TJP1 (Tight junction protein 1), Bos taurus

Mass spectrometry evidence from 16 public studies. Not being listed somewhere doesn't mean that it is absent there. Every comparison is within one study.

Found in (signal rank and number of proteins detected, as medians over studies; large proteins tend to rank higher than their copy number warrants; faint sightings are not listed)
• rumen epithelium [no. 310 of 3000 (1 study)]
• arcuate nucleus [no. 390 of 4300 (1 study)]
• endometrial epithelial cells [no. 350 of 1700 (1 study)]
• blastocyst [no. 480 of 2200 (2 studies, 340 to 620)]
• testis [no. 810 of 4400 (1 study)]
• kidney [no. 900 of 5200 (1 study)]
• anterior pituitary [no. 860 of 3800 (1 study)]
• MDBK cells [no. 990 of 3100 (1 study)]
• MDBK cells (Bos taurus with Caprine alphaherpesvirus 1) [no. 990 of 3100 (1 study)]
• corpus luteum [no. 940 of 1700 (1 study)]
• granulosa cells [no. 1900 of 4100 (1 study)]
• submandibular gland [no. 1800 of 3100 (1 study)]
• myoblasts [no. 2300 of 4800 (1 study)]

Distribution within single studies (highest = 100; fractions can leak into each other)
• blastocyst 100, 8-12 cell embryo 14, 4-6 cell embryo 12
• endometrium decellularized extracellular matrix 100, oviduct decellularized extracellular matrix 87, ovarian medulla decellularized extracellular matrix 34

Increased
• blastocyst vs 8-12 cell stage — pools of 4 in vivo-developed embryos from Holstein donor cows — 5.3-fold (n=4)

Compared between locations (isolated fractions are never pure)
• outer cortex region 1 vs outer cortex region 2 — insoluble fraction of lens cortex fiber cells from bovine lenses — 5.3-fold lower (n=4)
• outer cortex region 1 vs outer cortex region 2 — soluble fraction of lens cortex fiber cells from bovine lenses — 2.7-fold lower (n=4)
• outer cortex region 2 vs inner cortex — soluble fraction of lens cortex fiber cells from bovine lenses — 1.6-fold higher (n=4)